Queuosine 5'-phosphate N-glycosylase/hydrolase (qng1) in Danio rerio [A4FUL9]

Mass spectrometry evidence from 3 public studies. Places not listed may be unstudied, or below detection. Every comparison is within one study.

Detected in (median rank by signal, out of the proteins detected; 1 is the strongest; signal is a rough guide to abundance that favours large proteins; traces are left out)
* sperm | #1300 of 4700 (1 study)
* liver | #2300 of 5200 (1 study)
* embryo | #3700 of 7700 (1 study)